**Eato (Engulfment ABC transporter in the ovary, isoform B), Drosophila melanogaster**

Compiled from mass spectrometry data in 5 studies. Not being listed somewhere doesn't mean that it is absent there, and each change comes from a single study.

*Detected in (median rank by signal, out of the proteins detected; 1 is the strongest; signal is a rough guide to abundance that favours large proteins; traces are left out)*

• head [rank 2100 of 5100 (2 studies, 680 to 3600)]
• testis [rank 2600 of 5700 (1 study)]
• prepupa [rank 3600 of 6900 (1 study)]

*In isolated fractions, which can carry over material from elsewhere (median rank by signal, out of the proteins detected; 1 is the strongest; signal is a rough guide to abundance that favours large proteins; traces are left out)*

• Kc167 cells, nucleus [rank 710 of 3600 (1 study)]